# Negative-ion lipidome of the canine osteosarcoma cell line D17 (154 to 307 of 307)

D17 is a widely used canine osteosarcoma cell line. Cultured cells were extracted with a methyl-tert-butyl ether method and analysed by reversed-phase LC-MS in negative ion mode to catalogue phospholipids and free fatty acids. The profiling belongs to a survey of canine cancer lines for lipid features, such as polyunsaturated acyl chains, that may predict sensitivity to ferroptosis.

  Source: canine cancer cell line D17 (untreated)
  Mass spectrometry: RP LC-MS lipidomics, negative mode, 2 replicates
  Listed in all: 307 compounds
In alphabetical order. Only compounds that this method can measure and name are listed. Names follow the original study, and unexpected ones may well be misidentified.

  PE 17:0_20:4
  PE 17:1_18:1
  PE 18:0_18:1
  PE 18:0_18:2
  PE 18:0_20:1
  PE 18:0_20:2
  PE 18:0_20:4
  PE 18:0_20:5
  PE 18:0_22:4
  PE 18:0_22:5
  PE 18:0_22:6
  PE 18:0_24:4
  PE 18:0_24:5 (tentative)
  PE 18:1/18:1
  PE 18:1_18:2
  PE 18:1_19:0
  PE 18:1_20:1
  PE 18:1_20:2
  PE 18:1_20:4
  PE 18:1_20:5
  PE 18:1_22:0
  PE 18:1_22:1
  PE 18:1_22:6
  PE 18:1_24:0
  PE 18:1_24:1
  PE 18:2_24:0
  PE 18:2_24:1
  PE 19:0_20:2
  PE 20:0_20:4
  PE 20:2_22:2
  PE 20:4_22:0
  PE 20:4_24:0
  PE 20:4_24:1
  PE O-16:0/18:1
  PE O-16:0/20:2
  PE O-16:1/16:1
  PE O-16:1/18:1
  PE O-18:0/16:0
  PE O-18:0/20:2
  PE O-18:0/20:3
  PE O-18:0/22:2
  PE O-18:1/16:0
  PE O-18:1/18:1
  PE O-18:1/20:0
  PE O-18:1/20:1
  PE O-18:1/20:2
  PE O-18:1/22:1
  PE O-18:1/22:2
  PE O-18:1/22:4
  PE O-20:1/16:0
  PE O-20:1/22:4
  PE O-22:1/20:4
  PE P-16:0/17:1
  PE P-16:0/18:3
  PE P-16:0/20:4
  PE P-16:0/20:5
  PE P-16:0/22:4
  PE P-16:1/20:4
  PE P-18:0/17:0
  PE P-18:0/17:1
  PE P-18:0/19:1
  PE P-18:0/20:4
  PE P-18:0/20:5
  PE P-18:0/22:5
  PE P-18:1/16:1
  PE P-18:1/18:1
  PE P-18:1/18:2
  PE P-18:1/20:2
  PE P-18:1/20:4
  PE P-18:1/20:5
  PE P-18:1/22:2
  PE P-18:1/22:4
  PE P-18:1/22:5
  PE P-18:1/22:6
  PE P-20:0/20:4
  PE P-20:0/22:6
  PE P-20:1/22:1
  PE P-20:1/22:2
  PE P-20:1/22:5
  PE P-22:1/20:4
  PG 14:0_18:1
  PG 15:0_18:1
  PG 16:0/16:0
  PG 16:0_18:1
  PG 16:0_20:4
  PG 16:0_22:6
  PG 16:1_22:6
  PG 17:0_18:1
  PG 18:1/18:1
  PG 18:1_18:2
  PG 18:1_22:5
  PG 18:2_22:6
  PG 22:6_22:6
  PI 14:1_18:0
  PI 16:0_18:1
  PI 16:0_20:3
  PI 16:0_20:4
  PI 16:0_22:6
  PI 16:0_24:4
  PI 16:1_16:1
  PI 16:1_18:1
  PI 16:1_20:4
  PI 17:0_18:0
  PI 17:0_20:4
  PI 18:0_18:1
  PI 18:0_18:2
  PI 18:0_20:4
  PI 18:0_22:3
  PI 18:0_22:4
  PI 18:0_22:6
  PI 18:1_18:1
  PI 18:1_20:2
  PI 18:1_20:3
  PI 18:1_20:4
  PI 18:1_20:5
  PI 18:1_22:5
  PI 18:1_22:6
  PI O-18:1_20:4
  PS 16:0_16:1
  PS 16:0_20:3
  PS 16:0_20:4
  PS 16:1_18:1
  PS 16:1_19:1
  PS 17:1_18:0
  PS 18:0_18:1
  PS 18:0_20:1
  PS 18:0_20:2
  PS 18:0_20:3
  PS 18:0_22:4
  PS 18:0_24:6
  PS 18:1_18:1
  PS 18:1_18:2
  PS 18:1_18:4
  PS 18:1_19:1
  PS 18:1_20:4
  PS 18:1_22:0
  PS 18:1_22:1
  PS 18:1_24:0
  PS 18:1_24:1
  PS 18:2_20:3
  PS 19:1_20:4 (tentative)
  PS 20:1_20:2
  PS 20:3_20:3
  PS 20:3_20:4
  PS 20:3_22:5
  PS 20:3_22:6
  PS 20:4_24:1
  PS O-18:1_16:1
  PS O-18:1_18:1
  PS O-18:1_20:4
  PS P-18:1_16:1
  PS P-18:1_18:1
  PS P-18:1_20:4
  Stearic acid